**FA 23:1**

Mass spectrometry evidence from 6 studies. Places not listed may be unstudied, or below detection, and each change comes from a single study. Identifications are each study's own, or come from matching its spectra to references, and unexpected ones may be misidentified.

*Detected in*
whole body (Haemonchus contortus)  1 study
blood serum (Homo sapiens)  1 study
brain (Mesocricetus auratus)  1 study
ear skin (Mus musculus)  1 study
feces (Mus musculus)  1 study
extensor digitorum longus muscle (Mus musculus)  1 study
soleus muscle (Mus musculus)  1 study

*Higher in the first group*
Spade vs wild type at 10 weeks — ear skin of mice at 10 weeks of age — 3.5× (n=3)